Stxbp3, Syntaxin-binding protein 3 in Mesocricetus auratus [A0A3Q0CWJ7]

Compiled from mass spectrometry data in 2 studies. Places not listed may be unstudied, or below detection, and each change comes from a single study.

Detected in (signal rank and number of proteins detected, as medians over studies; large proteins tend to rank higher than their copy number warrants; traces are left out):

- BHK-21 cells	rank 1500 of 7000 (1 study)
- inferior colliculus	rank 1600 of 5000 (1 study)

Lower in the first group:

- hamster BHK-21 fibroblast cells | 4 °C cold exposure vs 37 °C | 1.4x (n=4)